**Tc00.1047053508821.40, Saccharopine dehydrogenase NADP binding domain-containing protein, Trypanosoma cruzi**

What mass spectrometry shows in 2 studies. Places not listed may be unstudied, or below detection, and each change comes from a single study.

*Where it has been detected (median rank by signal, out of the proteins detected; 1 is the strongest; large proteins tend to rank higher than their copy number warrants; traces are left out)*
trypomastigotes	#210 of 3400 (1 study)
epimastigotes	#420 of 7500 (1 study)
cultured cells	#330 of 1900 (1 study)
amastigotes	#720 of 4700 (1 study)
cultured cells	#560 of 1900 (1 study)